**Cer 17:0;O3/24:0;O**

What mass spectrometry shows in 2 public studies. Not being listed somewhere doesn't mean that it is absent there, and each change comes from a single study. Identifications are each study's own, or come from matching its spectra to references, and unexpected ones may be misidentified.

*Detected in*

- whole body (Haemonchus contortus) — 1 study
- bone (Homo sapiens) — 1 study

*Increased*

- skeletonised bone after 219-872 days outdoors vs fresh bone before placement, in anterior midshaft tibial cortical bone of human female body donors: 12x (n=4)